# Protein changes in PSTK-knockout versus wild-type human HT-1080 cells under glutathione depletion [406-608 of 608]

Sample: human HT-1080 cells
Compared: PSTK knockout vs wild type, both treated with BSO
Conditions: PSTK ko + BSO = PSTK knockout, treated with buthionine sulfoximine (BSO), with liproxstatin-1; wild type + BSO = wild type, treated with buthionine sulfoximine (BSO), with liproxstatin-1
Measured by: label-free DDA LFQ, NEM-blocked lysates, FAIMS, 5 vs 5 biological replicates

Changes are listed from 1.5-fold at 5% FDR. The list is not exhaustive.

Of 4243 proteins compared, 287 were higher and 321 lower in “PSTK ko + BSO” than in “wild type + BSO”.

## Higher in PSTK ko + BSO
Serine/threonine-protein kinase D3 (PRKD3): 1.7-fold; Cysteine and glycine-rich protein 1 (CSRP1): 1.6-fold; Heat shock 70 kDa protein 13 (HSPA13): 1.6-fold; Acyl-coenzyme A thioesterase 13 (ACOT13): 1.6-fold; Myotrophin (MTPN): 1.6-fold; Importin-8 (IPO8): 1.6-fold; Reticulon-1 (RTN1): 1.6-fold; Focal adhesion kinase 1 (PTK2): 1.6-fold; Vesicle-associated membrane protein 3 (VAMP3/VAMP2): 1.6-fold; Pyridoxine-5'-phosphate oxidase (PNPO): 1.6-fold; Amyloid beta precursor like protein 2 (APLP2): 1.6-fold; Origin recognition complex subunit 3 (ORC3): 1.6-fold; Heme-binding protein 1 (HEBP1): 1.6-fold; Kinetochore-associated protein 1 (KNTC1): 1.6-fold; Sodium bicarbonate cotransporter 3 (SLC4A7): 1.6-fold; E3 ubiquitin-protein ligase NEDD4-like (NEDD4L): 1.6-fold; N-acylneuraminate cytidylyltransferase (CMAS): 1.6-fold; Peroxisomal multifunctional enzyme type 2 (HSD17B4): 1.6-fold; V-type proton ATPase 116 kDa subunit a 1 (ATP6V0A1): 1.6-fold; Leucyl-cystinyl aminopeptidase (LNPEP): 1.6-fold; Dihydropyrimidinase-related protein 2 (DPYSL2): 1.6-fold; Protoporphyrinogen oxidase (PPOX): 1.6-fold; Alpha-aminoadipic semialdehyde dehydrogenase (ALDH7A1): 1.6-fold; 14-3-3 protein theta (YWHAQ): 1.6-fold; Vesicle-associated membrane protein-associated protein B/C (VAPB): 1.6-fold; Vasodilator-stimulated phosphoprotein (VASP): 1.6-fold; Superkiller complex protein 2 (SKIC2): 1.6-fold.
Voltage-dependent calcium channel subunit alpha-2/delta-1 (CACNA2D1): 1.6-fold; Catenin beta-1 (CTNNB1): 1.6-fold; Ribosomal protein S6 kinase alpha-1 (RPS6KA1): 1.6-fold; Unconventional myosin-VI (MYO6): 1.6-fold; Probable glutathione peroxidase 8 (GPX8): 1.6-fold; Importin-13 (IPO13): 1.6-fold; Anaphase-promoting complex subunit 7 (ANAPC7): 1.6-fold; Superkiller complex protein 3 (SKIC3): 1.6-fold; Tetratricopeptide repeat protein 1 (TTC1): 1.6-fold; Ras-related C3 botulinum toxin substrate 1 (RAC1/RAC3): 1.6-fold; Coactosin-like protein (COTL1): 1.6-fold; Prostate tumor-overexpressed gene 1 protein (PTOV1): 1.6-fold; Serpin B6 (SERPINB6): 1.6-fold; Early endosome antigen 1 (EEA1): 1.6-fold; FAS-associated factor 2 (FAF2): 1.6-fold; Glucose-6-phosphate 1-dehydrogenase (G6PD): 1.6-fold; Integrin alpha-V (ITGAV): 1.6-fold; Unconventional myosin-Va (MYO5A): 1.6-fold; ATP-dependent 6-phosphofructokinase, liver type (PFKL): 1.6-fold; Retinol dehydrogenase 11 (RDH11): 1.6-fold; Non-selective voltage-gated ion channel VDAC1 (VDAC1): 1.6-fold; Exportin-4 (XPO4): 1.6-fold; Ethanolaminephosphotransferase 1 (SELENOI): 1.6-fold; Numb-like protein (NUMBL): 1.6-fold; Quinone oxidoreductase-like protein 1 (CRYZL1): 1.6-fold; EF-hand domain-containing protein D2 (EFHD2): 1.6-fold; Hsp70-binding protein 1 (HSPBP1): 1.6-fold.
STAM-binding protein (STAMBP): 1.6-fold; Phosphopentomutase (PGM2): 1.6-fold; Kinase D-interacting substrate of 220 kDa (KIDINS220): 1.6-fold; Coatomer subunit gamma-2 (COPG2): 1.6-fold; Malate dehydrogenase, cytoplasmic (MDH1): 1.6-fold; Signal peptide peptidase (HM13): 1.6-fold; Squalene monooxygenase (SQLE): 1.6-fold; ADP-sugar pyrophosphatase (NUDT5): 1.6-fold; Rho guanine nucleotide exchange factor 10 (ARHGEF10): 1.5-fold; Rho GTPase-activating protein 12 (ARHGAP12): 1.5-fold; Prefoldin subunit 2 (PFDN2): 1.5-fold; Programmed cell death protein 6 (PDCD6): 1.5-fold; Medium-chain specific acyl-CoA dehydrogenase, mitochondrial (ACADM): 1.5-fold; Dynamin-binding protein (DNMBP): 1.5-fold; Trans-3-hydroxy-L-proline dehydratase (L3HYPDH): 1.5-fold; Calcium load-activated calcium channel (TMCO1): 1.5-fold; Calpain-2 catalytic subunit (CAPN2): 1.5-fold; Glyceraldehyde-3-phosphate dehydrogenase (GAPDH): 1.5-fold; NPC intracellular cholesterol transporter 1 (NPC1): 1.5-fold; Xaa-Pro dipeptidase (PEPD): 1.5-fold; Glycerol-3-phosphate acyltransferase 3 (GPAT3): 1.5-fold; Macrophage-capping protein (CAPG): 1.5-fold; Calpain small subunit 1 (CAPNS1): 1.5-fold; Beta-2-microglobulin (B2M): 1.5-fold; MICOS complex subunit MIC19 (CHCHD3): 1.5-fold; Fos-related antigen 2 (FOSL2): 1.5-fold; 3-hydroxyisobutyrate dehydrogenase, mitochondrial (HIBADH): 1.5-fold.
Protein disulfide-isomerase TMX3 (TMX3): 1.5-fold; E3 ubiquitin-protein ligase RNF114 (RNF114): 1.5-fold; Saccharopine dehydrogenase-like oxidoreductase (SCCPDH): 1.5-fold; WW domain-binding protein 2 (WBP2): 1.5-fold; Lysophosphatidylserine lipase ABHD12 (ABHD12): 1.5-fold; Insulin-like growth factor 2 mRNA-binding protein 3 (IGF2BP3): 1.5-fold; Tyrosine-protein phosphatase non-receptor type 12 (PTPN12): 1.5-fold; Transmembrane protein 14C (TMEM14C): 1.5-fold; Galectin-1 (LGALS1): 1.5-fold; Polypeptide N-acetylgalactosaminyltransferase 6 (GALNT6): 1.5-fold; Lysocardiolipin acyltransferase 1 (LCLAT1): 1.5-fold; Acyl-protein thioesterase 1 (LYPLA1): 1.5-fold; Tyrosine-protein phosphatase non-receptor type 11 (PTPN11): 1.5-fold; NudC domain-containing protein 2 (NUDCD2): 1.5-fold; SLIT-ROBO Rho GTPase-activating protein 1 (SRGAP1): 1.5-fold; Rho-related GTP-binding protein RhoC (RHOC): 1.5-fold; Rho guanine nucleotide exchange factor 2 (ARHGEF2): 1.5-fold; Phosphoacetylglucosamine mutase (PGM3): 1.5-fold; Annexin A7 (ANXA7): 1.5-fold; Protein kinase C alpha type (PRKCA): 1.5-fold; Long-chain-fatty-acid--CoA ligase 4 (ACSL4): 1.5-fold.

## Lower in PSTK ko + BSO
Chromatin assembly factor 1 subunit A (CHAF1A): 1.7-fold; tRNA-dihydrouridine(16/17) synthase [NAD(P)(+)]-like (DUS1L): 1.7-fold; Deoxycytidylate deaminase (DCTD): 1.7-fold; Gem-associated protein 7 (GEMIN7): 1.7-fold; Translational activator of cytochrome c oxidase 1 (TACO1): 1.7-fold; Pericentriolar material 1 protein (PCM1): 1.7-fold; Histone deacetylase 7 (HDAC7): 1.7-fold; Spermatogenesis-associated serine-rich protein 2 (SPATS2): 1.7-fold; Ubiquitin domain-containing protein UBFD1 (UBFD1): 1.7-fold; Ribosomal protein eL42-like (RPL36AL/RPL36A): 1.7-fold; Sex comb on midleg-like protein 2 (SCML2): 1.7-fold; Phosphomannomutase 2 (PMM2): 1.6-fold; Bromodomain-containing protein 4 (BRD4): 1.6-fold; Protein PRRC2B (PRRC2B): 1.6-fold; E3 ubiquitin-protein ligase UBR5 (UBR5): 1.6-fold; Receptor-type tyrosine-protein phosphatase F (PTPRF): 1.6-fold; 3-hydroxyacyl-CoA dehydrogenase type-2 (HSD17B10): 1.6-fold; Nucleolar and coiled-body phosphoprotein 1 (NOLC1): 1.6-fold; La-related protein 4 (LARP4): 1.6-fold; ATP-dependent RNA helicase DDX3Y (DDX3Y): 1.6-fold; DNA primase small subunit (PRIM1): 1.6-fold; Splicing factor 45 (RBM17): 1.6-fold; Myc box-dependent-interacting protein 1 (BIN1): 1.6-fold; RNA exonuclease 4 (REXO4): 1.6-fold; Thymidylate synthase (TYMS): 1.6-fold; N(6)-adenosine-methyltransferase catalytic subunit METTL3 (METTL3): 1.6-fold.
Nucleolar transcription factor 1 (UBTF): 1.6-fold; Leucine--tRNA ligase, mitochondrial (LARS2): 1.6-fold; 2-(3-amino-3-carboxypropyl)histidine synthase subunit 1 (DPH1): 1.6-fold; Solute carrier family 12 member 2 (SLC12A2): 1.6-fold; ADP-ribosylation factor GTPase-activating protein 3 (ARFGAP3): 1.6-fold; Transformation/transcription domain-associated protein (TRRAP): 1.6-fold; Cohesin subunit SA-1 (STAG1): 1.6-fold; Actin-related protein 5 (ACTR5): 1.6-fold; Mediator of RNA polymerase II transcription subunit 15 (MED15): 1.6-fold; Aldehyde dehydrogenase X, mitochondrial (ALDH1B1): 1.6-fold; Ras-related protein Rab-27B (RAB27B): 1.6-fold; Transcription factor E2F4 (E2F4): 1.6-fold; Melanoma-associated antigen B2 (MAGEB2): 1.6-fold; Nucleoporin NUP188 (NUP188): 1.6-fold; WW domain-containing adapter protein with coiled-coil (WAC): 1.6-fold; BTB/POZ domain-containing protein KCTD9 (KCTD9): 1.6-fold; Sodium/potassium-transporting ATPase subunit beta-1 (ATP1B1): 1.6-fold; Calpain-5 (CAPN5): 1.6-fold; Pseudouridylate synthase TRUB1 (TRUB1): 1.6-fold; Tubulin beta-3 chain (TUBB3): 1.6-fold; Small ribosomal subunit protein mS25 (MRPS25): 1.6-fold; E3 ubiquitin-protein ligase RNF25 (RNF25): 1.6-fold; Probable ATP-dependent RNA helicase DHX37 (DHX37): 1.6-fold; N-acetylgalactosaminyltransferase 7 (GALNT7): 1.6-fold; Microtubule cross-linking factor 1 (MTCL1): 1.6-fold; Protein phosphatase EYA3 (EYA3): 1.6-fold.
Transcription factor Sp1 (SP1): 1.6-fold; Protein lin-54 homolog (LIN54): 1.6-fold; DNA methyltransferase 1-associated protein 1 (DMAP1): 1.6-fold; Diphosphoinositol polyphosphate phosphohydrolase 2 (NUDT4/NUDT4B): 1.6-fold; ADP-ribosylhydrolase ARH3 (ADPRS): 1.6-fold; Ubiquilin-4 (UBQLN4): 1.6-fold; Large ribosomal subunit protein eL43 (RPL37A): 1.6-fold; RNA cytidine acetyltransferase (NAT10): 1.6-fold; Adenylyltransferase and sulfurtransferase MOCS3 (MOCS3): 1.6-fold; GDP-fucose protein O-fucosyltransferase 2 (POFUT2): 1.6-fold; Destrin (DSTN): 1.6-fold; RNA-binding protein NOB1 (NOB1): 1.6-fold; Protein polybromo-1 (PBRM1): 1.6-fold; Tyrosine-protein kinase receptor UFO (AXL): 1.6-fold; Polymerase delta-interacting protein 2 (POLDIP2): 1.6-fold; Mitochondrial import inner membrane translocase subunit Tim23 (TIMM23/TIMM23B): 1.6-fold; ADP-ribosylation factor-like protein 4C (ARL4C): 1.6-fold; DNA mismatch repair protein Msh6 (MSH6): 1.6-fold; Spermine synthase (SMS): 1.5-fold; Eukaryotic translation initiation factor 1A, X-chromosomal (EIF1AX/EIF1AY): 1.5-fold; Protein RRP5 homolog (PDCD11): 1.5-fold; Melanoma-associated antigen 1 (MAGEA1): 1.5-fold; Replication termination factor 2 (RTF2): 1.5-fold; Serine/threonine-protein kinase VRK2 (VRK2): 1.5-fold; E3 ubiquitin-protein ligase HUWE1 (HUWE1): 1.5-fold; Cell cycle and apoptosis regulator protein 2 (CCAR2): 1.5-fold.
Caspase-3 (CASP3): 1.5-fold; tRNA (uracil-5-)-methyltransferase homolog A (TRMT2A): 1.5-fold; Trimethylguanosine synthase (TGS1): 1.5-fold; tRNA methyltransferase 10 homolog C (TRMT10C): 1.5-fold; Annexin A1 (ANXA1): 1.5-fold; Target of EGR1 protein 1 (TOE1): 1.5-fold; BTB/POZ domain-containing protein 7 (BTBD7): 1.5-fold; Polypyrimidine tract-binding protein 2 (PTBP2): 1.5-fold; Retinoic acid receptor RXR-beta (RXRB): 1.5-fold; Protein SDA1 homolog (SDAD1): 1.5-fold; Translation machinery-associated protein 16 (TMA16): 1.5-fold; ATPase family gene 2 protein homolog A (AFG2A): 1.5-fold; Prolyl 3-hydroxylase 1 (P3H1): 1.5-fold; Serine/arginine repetitive matrix protein 2 (SRRM2): 1.5-fold; Mannose-6-phosphate isomerase (MPI): 1.5-fold; Protein ELYS (AHCTF1): 1.5-fold; Caspase-1 (CASP1): 1.5-fold; Acyl-coenzyme A thioesterase 9, mitochondrial (ACOT9): 1.5-fold; High mobility group protein B2 (HMGB2): 1.5-fold; Inosine-5'-monophosphate dehydrogenase 1 (IMPDH1): 1.5-fold; 2-(3-amino-3-carboxypropyl)histidine synthase subunit 2 (DPH2): 1.5-fold; Activity-dependent neuroprotector homeobox protein (ADNP): 1.5-fold; UBX domain-containing protein 7 (UBXN7): 1.5-fold.